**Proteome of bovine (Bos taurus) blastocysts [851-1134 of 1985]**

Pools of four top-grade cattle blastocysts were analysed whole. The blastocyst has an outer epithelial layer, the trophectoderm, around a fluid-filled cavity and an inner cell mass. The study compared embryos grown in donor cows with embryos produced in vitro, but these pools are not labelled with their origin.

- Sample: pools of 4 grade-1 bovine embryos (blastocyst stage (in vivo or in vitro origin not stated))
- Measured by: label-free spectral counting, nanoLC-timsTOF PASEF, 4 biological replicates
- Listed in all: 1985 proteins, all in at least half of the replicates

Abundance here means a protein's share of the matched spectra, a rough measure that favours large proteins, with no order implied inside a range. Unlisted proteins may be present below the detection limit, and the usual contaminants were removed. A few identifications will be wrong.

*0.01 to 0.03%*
- A0A3Q1LPG0, Ig-like domain-containing protein
- A0A3Q1MP10, RRM domain-containing protein
- ABCF2, ATP-binding cassette sub-family F member 2 [Q2KJA2]
- ABHD12, Lysophosphatidylserine lipase ABHD12 [Q08DW9]
- ACADSB, Short/branched chain specific acyl-CoA dehydrogenase, mitochondrial [Q5EAD4]
- ACIN1, Apoptotic chromatin condensation inducer 1 [F1MQG6]
- ACSL1, Acyl-CoA synthetase long chain family member 1 [A0A3Q1LWT4]
- ACSL4, Acyl-CoA synthetase long chain family member 4 [F1MBW3]
- AHCTF1, AT-hook containing transcription factor 1 [A0A3Q1MMV9]
- AIMP1, Aminoacyl tRNA synthetase complex interacting multifunctional protein 1 [F6PWM7]
- ALDH1A1, Aldehyde dehydrogenase 1A1 [P48644]
- ALDOC, Fructose-bisphosphate aldolase [A0A3S5ZPB0]
- ANP32A/ANP32B, Acidic leucine-rich nuclear phosphoprotein 32 family member A [P51122]
- ANP32E, Acidic (Leucine-rich) nuclear phosphoprotein 32 family, member E [Q0VCH0]
- ANXA3, Annexin A3 [Q3SWX7]
- ANXA4, Annexin A4 [P13214]
- AP3B1, AP-3 complex subunit beta-1 [Q32PG1]
- ARL10, ADP ribosylation factor like GTPase 10 [A0A3Q1ML93]
- ARPC1A, Actin-related protein 2/3 complex subunit 1A [Q1JP79]
- ARPC2, Actin-related protein 2/3 complex subunit 2 [Q3MHR7]
- ARPC4, Actin-related protein 2/3 complex subunit 4 [Q148J6]
- ASAH1, Acid ceramidase [Q17QB3]
- ATP11C, Phospholipid-transporting ATPase [F1N3G6]
- ATP1B3, Sodium/potassium-transporting ATPase subunit beta-3 [Q3T0C6]
- ATP5F1D, ATP synthase F(1) complex subunit delta, mitochondrial [P05630]
- ATP6AP2, Renin receptor [P81134]
- ATP6V0A1, V-type proton ATPase 116 kDa subunit a 1 [Q29466]
- ATP6V1E1, V-type proton ATPase subunit E 1 [P11019]
- ATP6V1G1, V-type proton ATPase subunit G 1 [P79251]
- ATXN2L, Ataxin 2 like [A0A3Q1MR95]
- BAIAP2L1, BAR/IMD domain containing adaptor protein 2 like 1 [F1MXR0]
- BAX, Apoptosis regulator BAX [O02703]
- BCL2L13, BCL2 like 13 [F1MNK0]
- BUB3, Mitotic checkpoint protein BUB3 [Q1JQB2]
- CAPN1, Calpain-1 catalytic subunit [Q27970]
- CAPZA2, F-actin-capping protein subunit alpha-2 [Q5E997]
- CCAR1, SAP domain-containing protein [E1BJ81]
- CCDC186, Coiled-coil domain containing 186 [F1MFA7]
- CCDC47, PAT complex subunit CCDC47 [Q3ZC50]
- CDCA8, CDCA8 protein [A4IFM5]
- CDK5, Cyclin-dependent kinase 5 [Q02399]
- CFL2, Cofilin-2 [Q148F1]
- CHMP2A, Charged multivesicular body protein 2A [Q3T0U5]
- CHMP4B, CHMP4B protein [Q08E32]
- CLDN6, Claudin [G3N0D8]
- CLPX, Caseinolytic mitochondrial matrix peptidase chaperone subunit X [A0A3Q1MH54]
- CNOT1, CCR4-NOT transcription complex subunit 1 [F1MHU9]
- COPE, Coatomer subunit epsilon [Q28104]
- COPS2, COP9 signalosome complex subunit 2 [G3X736]
- COPZ1, Coatomer subunit zeta-1 [P35604]
- COQ9, Ubiquinone biosynthesis protein COQ9, mitochondrial [Q2NL34]
- COX5B, Cytochrome c oxidase subunit 5B, mitochondrial [P00428]
- COX7A1, Cytochrome c oxidase subunit 7A1, mitochondrial [P07470]
- CPNE1, Copine-1 [Q08DB4]
- CPSF6, Cleavage and polyadenylation specificity factor subunit 6 [Q0P5D2]
- CRYZ, Zeta-crystallin [O97764]
- CSN1S1, Alpha-S1-casein [P02662]
- CSNK2A2, Casein kinase II subunit alpha' [P20427]
- CSNK2B, Casein kinase II subunit beta [P67868]
- CSTF3, CSTF3 protein [A5PJR5]
- CTTN, Cortactin [Q1RMR3]
- CYB5B, CYB5B protein [Q0P5F6]
- CYC1, Cytochrome c1, heme protein, mitochondrial [P00125]
- CYFIP1, Cytoplasmic FMR1-interacting protein [E1BN47]
- DAB2, DAB adaptor protein 2 [F1N371]
- DBT, Lipoamide acyltransferase component of branched-chain alpha-keto acid dehydrogenase complex, mitochondrial [P11181]
- DECR1, 2,4-dienoyl-CoA reductase 1 [F1N5J8]
- DEK, DEK protein [A5PJQ1]
- DNAJB1, DnaJ homolog subfamily B member 1 [Q3MI00]
- DNAJB6, DnaJ homolog subfamily B member 6 [Q0III6]
- DNAJC5, DnaJ homolog subfamily C member 5 [Q29455]
- DNAJC7, DnaJ heat shock protein family (Hsp40) member C7 [F1N7H0]
- E1BEG2, Heterogeneous nuclear ribonucleoprotein A3
- EDC4, Enhancer of mRNA-decapping protein 4 [A0A3Q1M752]
- EIF1, Eukaryotic translation initiation factor 1 [Q5E938]
- EIF1AX, Eukaryotic translation initiation factor 4C [Q32LC3]
- EIF3G, Eukaryotic translation initiation factor 3 subunit G [Q3ZC12]
- EIF3K, Eukaryotic translation initiation factor 3 subunit K [Q3T0V3]
- EIF4E, Eukaryotic translation initiation factor 4E [Q9N0T5]
- EMC1, ER membrane protein complex subunit 1 [A0A3Q1M901]
- EMD, EMD protein [Q3SX08]
- EPB41L5, Band 4.1-like protein 5 [Q58CU2]
- EPCAM, Epithelial cell adhesion molecule [Q3T0L5]
- EWSR1, EWS RNA binding protein 1 [A0A3Q1MK72]
- EXOG, Exo/endonuclease G [E1BAZ9]
- FAM98B, Family with sequence similarity 98 member B [F1MH61]
- FARSA, Phenylalanine--tRNA ligase [A7MBD4]
- FBL, Fibrillarin [F1MM59]
- FBLN2, Fibulin 2 [E1BEB4]
- FKBP4, Peptidyl-prolyl cis-trans isomerase FKBP4 [Q9TRY0]
- FKBP8, Peptidylprolyl isomerase [A0A3Q1LK42]
- FLOT2, Flotillin-2 [A6QLR4]
- FMR1, Synaptic functional regulator FMR1 [A0A3Q1LTS1]
- FTSJ3, pre-rRNA processing protein FTSJ3 [F1MY97]
- FUS, RNA-binding protein FUS [Q28009]
- G3N0Q3, CULLIN_2 domain-containing protein
- GARS1, Diadenosine tetraphosphate synthetase [A5D7A2]
- GCC2, GRIP and coiled-coil domain containing 2 [E1BB16]
- GCLC, Gamma-ECS [A0A3Q1MN33]
- GCSH, Glycine cleavage system H protein, mitochondrial [P20821]
- GDF9, Growth/differentiation factor 9 [Q9GK68]
- GDI2, Rab GDP dissociation inhibitor beta [P50397]
- GLIPR2, GLI pathogenesis related 2 [F6RBS0]
- GLO1, Lactoylglutathione lyase [A4FUZ1]
- GNA13, G protein subunit alpha 13 [G5E6P3]
- GNG12, Guanine nucleotide-binding protein G(I)/G(S)/G(O) subunit gamma-12 [Q28024]
- GNL3, Guanine nucleotide-binding protein-like 3 [A0A3Q1M022]
- GOSR2, Uncharacterized protein [A0A3Q1NDZ1]
- GPD1L, Glycerol-3-phosphate dehydrogenase [A6QQR7]
- GPM6B, Glycoprotein M6B [A0A3Q1LT94]
- HEBP1, Heme-binding protein 1 [Q148C9]
- HMOX2, Heme oxygenase (biliverdin-producing) [F1MTY9]
- HNRNPA0, Heterogeneous nuclear ribonucleoprotein A0 [F6RSR1]
- HSD17B12, LOC789567 protein [A6H7H3]
- HSPA4L, Heat shock protein family A (Hsp70) member 4 like [A0A3Q1M7L5]
- HTATIP2, HIV-1 Tat interactive protein 2 [Q3SX02]
- ITPR1, Inositol 1,4,5-trisphosphate receptor type 1 [F1MX21]
- KIF11, Kinesin family member 11 [E1BF29]
- KIF20A, Kinesin-like protein KIF20A [Q29RT6]
- LAMB1, Laminin subunit beta 1 [A0A3Q1MY30]
- LAMC1, Laminin subunit gamma 1 [F1MD77]
- LAMTOR1, Ragulator complex protein LAMTOR1 [Q3T0D8]
- LAMTOR5, Ragulator complex protein LAMTOR5 [Q3SZ68]
- LARP1, La ribonucleoprotein 1, translational regulator [F1MZU1]
- LARP7, La ribonucleoprotein domain family member 7 [A0A3Q1LP50]
- LGALS4, Galectin-4 [Q3T0D6]
- LGALS7, Galectin [A0A3Q1MR74]
- LIG3, DNA ligase [A0A3Q1LF81]
- LMAN1, Lectin, mannose binding 1 [F1ME46]
- LMAN2, LMAN2 protein [A6QP36]
- LYAR, Ly1 antibody reactive [Q58DA3]
- MARCKS, Myristoylated alanine-rich C-kinase substrate [P12624]
- MDH1, Malate dehydrogenase, cytoplasmic [Q3T145]
- MKI67, Marker of proliferation Ki-67 [E1BPD7]
- MMAA, MMAA protein [A6QQI8]
- MRE11, Double-strand break repair protein [E1BIN9]
- MRPL12, Large ribosomal subunit protein bL12m [Q7YR75]
- MRPS23, Small ribosomal subunit protein mS23 [Q2NL27]
- MRRF, Ribosome-recycling factor, mitochondrial [Q0VCQ4]
- MT-ATP8, ATP synthase F(0) complex subunit 8 [P03929]
- MT-CO2, Cytochrome c oxidase subunit 2 [P68530]
- MYO1E, Myosin IE [F1MQ65]
- NAXD, ATP-dependent (S)-NAD(P)H-hydrate dehydratase [E1BNQ4]
- NCKAP1, NCK associated protein 1 [A0A3Q1M7W5]
- NDC1, Nucleoporin NDC1 [A0A3Q1M337]
- NDUFA13, NADH dehydrogenase [ubiquinone] 1 alpha subcomplex subunit 13 [Q95KV7]
- NDUFA4, Cytochrome c oxidase subunit NDUFA4 [Q01321]
- NDUFA5, NADH dehydrogenase [ubiquinone] 1 alpha subcomplex subunit 5 [P23935]
- NDUFS2, NADH dehydrogenase [ubiquinone] iron-sulfur protein 2, mitochondrial [P17694]
- NDUFS4, NADH dehydrogenase [ubiquinone] iron-sulfur protein 4, mitochondrial [Q02375]
- NDUFS6, NADH dehydrogenase [ubiquinone] iron-sulfur protein 6, mitochondrial [P23934]
- NDUFS7, NADH dehydrogenase [ubiquinone] iron-sulfur protein 7, mitochondrial [P42026]
- NDUFV1, NADH dehydrogenase [ubiquinone] flavoprotein 1, mitochondrial [P25708]
- NIFK, MKI67 FHA domain-interacting nucleolar phosphoprotein [Q3SZM1]
- NPC1, NPC intracellular cholesterol transporter 1 [A0A3Q1LT67]
- NUCB1, Nucleobindin-1 [Q0P569]
- NUCB2, Nucleobindin 2 [F6Q8A8]
- NUP43, NUP43 protein [A3KMW1]
- NUP62, Nsp1_C domain-containing protein [A0A3Q1M9H9]
- NUP93, Nuclear pore complex protein Nup93 [A5PJZ5]
- NUP98, Nuclear pore complex protein Nup96 [E1BCV4]
- OXSR1, Non-specific serine/threonine protein kinase [F1MYV9]
- P4HA1, Prolyl 4-hydroxylase subunit alpha-1 [Q1RMU3]
- PABPN1, Polyadenylate-binding protein 2 [Q28165]
- PAF1, RNA polymerase II-associated factor 1 homolog [Q2KJ14]
- PALM3, Paralemmin 3 [A0A3Q1LZW1]
- PCBP2, Poly(rC) binding protein 2 [A0A3Q1LX34]
- PCYOX1L, Prenylcysteine oxidase 1-like [Q0P5H1]
- PDAP1, PDGFA associated protein 1 [F1MNS8]
- PDE12, 2',5'-phosphodiesterase 12 [Q08DF7]
- PDIA5, Protein disulfide-isomerase A5 [Q2KIL5]
- PEX14, Peroxin-14 [A0A3Q1MTZ2]
- PFKL, ATP-dependent 6-phosphofructokinase, liver type [A1A4J1]
- PGRMC1, Membrane-associated progesterone receptor component 1 [Q17QC0]
- PKP3, Plakophilin-3 [Q08DQ0]
- POR, NADPH--cytochrome P450 reductase [Q3SYT8]
- PPFIBP2, PPFIA binding protein 2 [A0A3Q1M5X2]
- PPID, Peptidyl-prolyl cis-trans isomerase D [P26882]
- PRDX6, Peroxiredoxin-6 [O77834]
- PRMT5, Protein arginine N-methyltransferase 5 [A7YW45]
- PRP4K, Serine/threonine-protein kinase PRP4 homolog [Q08DZ2]
- PRPF6, Pre-mRNA-processing factor 6 [Q2KJJ0]
- PRPSAP1, Phosphoribosyl pyrophosphate synthase-associated protein 1 [Q08DW2]
- PSIP1, PC4 and SFRS1-interacting protein [Q8MJG1]
- PSMA1, Proteasome subunit alpha type-1 [Q3T0X5]
- PSMA3, Proteasome subunit alpha type-3 [Q58DU5]
- PSMA6, Proteasome subunit alpha type-6 [Q2YDE4]
- PSMB2, Proteasome subunit beta type-2 [Q5E9K0]
- PSMB3, Proteasome subunit beta type-3 [P33672]
- PSMD14, 26S proteasome regulatory subunit RPN11 [Q17QP9]
- PSMD3, 26S proteasome non-ATPase regulatory subunit 3 [Q2KJ46]
- PSMD5, 26S proteasome non-ATPase regulatory subunit 5 [Q0P5A6]
- PSMD6, 26S proteasome non-ATPase regulatory subunit 6 [Q3T0B2]
- PSMD7, 26S proteasome non-ATPase regulatory subunit 7 [Q3ZBD0]
- PSME3, Proteasome activator subunit 3 [A0A3Q1N077]
- Q3ZBU5, RRM domain-containing protein
- RAB8A, Ras-related protein Rab-8A [A4FV54]
- RAN, GTP-binding nuclear protein Ran [Q3T054]
- RAP2C, Ras-related protein Rap-2c [Q08DI5]
- RARRES1, Retinoic acid receptor responder (Tazarotene induced) 1 [Q0P5D6]
- RCC2, RCC2 protein [A6QL85]
- REEP5, Receptor expression-enhancing protein 5 [Q29RM3]
- REXO2, Oligoribonuclease, mitochondrial [A2VE52]
- RNF20, E3 ubiquitin-protein ligase BRE1A [A2VDP1]
- RPA1, Replication protein A subunit [Q0VCV0]
- RPL14, Large ribosomal subunit protein eL14 [Q3T0U2]
- RPL15, Large ribosomal subunit protein eL15 [Q5EAD6]
- RPL18A, Large ribosomal subunit protein eL20 [Q3T003]
- RPL22, Uncharacterized protein [A0A3Q1LR67]
- RPL32, Large ribosomal subunit protein eL32 [Q3SZQ6]
- RPL36, Large ribosomal subunit protein eL36 [Q3T171]
- RPLP1, Large ribosomal subunit protein P1 [Q56K14]
- RPRD1B, Regulation of nuclear pre-mRNA domain containing 1B [A0A3Q1MWX6]
- RPS10, Small ribosomal subunit protein eS10 [Q3T0F4]
- RPS14, Uncharacterized protein [A0A3Q1MWP9]
- RPS15A, Small ribosomal subunit protein uS8 [Q76I82]
- RPS16, Small ribosomal subunit protein uS9 [Q3T0X6]
- RPS26, Small ribosomal subunit protein eS26 [Q56JV1]
- RRAS2, RAS related 2 [A5PKL2]
- S100A10, Protein S100-A10 [P60902]
- SAR1A, Small COPII coat GTPase SAR1A [Q3T0D7]
- SARS1, Serine--tRNA ligase, cytoplasmic [Q9GMB8]
- SARS2, Serine--tRNA ligase, mitochondrial [Q9N0F3]
- SART1, Spliceosome associated factor 1, recruiter of U4/U6.U5 tri-snRNP [F1MZ21]
- SART3, Spliceosome associated factor 3, U4/U6 recycling protein [F1N0I9]
- SCAMP3, Secretory carrier-associated membrane protein 3 [Q58DR5]
- SCPEP1, Carboxypeptidase [Q2NKZ9]
- SEC13, Protein SEC13 homolog [Q3ZCC9]
- SELENBP1, Methanethiol oxidase [Q2KJ32]
- SELENOF, Selenoprotein F [A8YXY3]
- SF3A3, Splicing factor 3a subunit 3 [Q3SWY7]
- SF3B3, Splicing factor 3B subunit 3 [A0JN52]
- SF3B4, Splicing factor 3b subunit 4 [F1MWR2]
- SKP1, S-phase kinase-associated protein 1 [Q3ZCF3]
- SLC12A9, Solute carrier family 12 member 9 [E1BLP2]
- SLC1A5, Neutral amino acid transporter B(0) [Q95JC7]
- SLC25A3, Solute carrier family 25 member 3 [P12234]
- SLK, Non-specific serine/threonine protein kinase [G3X696]
- SMARCA5, SWI/SNF related, matrix associated, actin dependent regulator of chromatin, subfamily a, member 5 [A0A3Q1M384]
- SNRPD3, Small nuclear ribonucleoprotein Sm D3 [A0A3Q1MM18]
- SNRPG, Small nuclear ribonucleoprotein G [Q3ZBL0]
- SNU13, NHP2-like protein 1 [Q3B8S0]
- SNX8, Sorting nexin-8 [Q2KHV6]
- SRPRB, Signal recognition particle receptor subunit beta [F1MLG1]
- SRRT, Serrate RNA effector molecule homolog [A4IFB1]
- STAG2, Stromal antigen 2 [G3X6R3]
- STAT3, Signal transducer and activator of transcription [F1MX38]
- STAU1, Staufen double-stranded RNA binding protein 1 [F1MH34]
- STEAP3, STEAP3 metalloreductase [A0A3Q1LPT9]
- STOM, STOM protein [A8E4P3]
- STRA6, Receptor for retinol uptake STRA6 [Q0V8E7]
- STX3, Syntaxin 3 [A0A3Q1LYB4]
- SUB1, Activated RNA polymerase II transcriptional coactivator p15 [A0A3Q1MMQ9]
- SUCLG1, Succinate--CoA ligase [ADP/GDP-forming] subunit alpha, mitochondrial [Q58DR8]
- SUMO2, Small ubiquitin-related modifier 2 [P61955]
- SURF4, Surfeit locus protein 4 [A7YY49]
- SYMPK, Symplekin [E1BJF6]
- TARDBP, TAR DNA-binding protein 43 [G3MX91]
- TBCD, Tubulin-specific chaperone D [Q28205]
- TBCE, Tubulin-specific chaperone E [Q32KS0]
- TBL2, Transducin (Beta)-like 2 [Q0P5H6]
- TFAM, Transcription factor A, mitochondrial [Q0II87]
- TFG, TFG protein [Q3SX36]
- TIMM21, Mitochondrial import inner membrane translocase subunit Tim21 [Q3SZV6]
- TMED7, TMED7 protein [A4IFT6]
- TMPO, Thymopoietin [F1MCA8]
- TMX1, Thioredoxin-related transmembrane protein 1 [Q0Z7W6]
- TPM2, Tropomyosin beta chain [Q5KR48]
- TRA2B, Transformer-2 protein homolog beta [Q3ZBT6]
- TRMT10C, tRNA methyltransferase 10 homolog C [Q2KI45]
- TSR1, TSR1 ribosome maturation factor [F1MSR6]
- TUBB3, Tubulin beta-3 chain [Q2T9S0]
- TWF1, Twinfilin-1 [Q56JV6]
- TXNL1, Thioredoxin like 1 [A0A3Q1ME81]
- UQCRB, Cytochrome b-c1 complex subunit 7 [P00129]
- USO1, General vesicular transport factor p115 [P41541]
- UTP14A, U3 small nucleolar RNA-associated protein 14 homolog A [Q3T0Q8]
- VAPA, Vesicle-associated membrane protein-associated protein A [Q0VCY1]
- VASP, Vasodilator-stimulated phosphoprotein [Q2TA49]
- VTI1B, Vesicle transport through interaction with t-SNAREs homolog 1B [Q2KIU0]
- WASHC4, WASH complex subunit 4 [G5E600]
- XPNPEP1, Xaa-Pro aminopeptidase 1 [Q1JPJ2]
- YME1L1, YME1 like 1 ATPase [A0A3Q1N6Y5]
- YWHAH, 14-3-3 protein eta [P68509]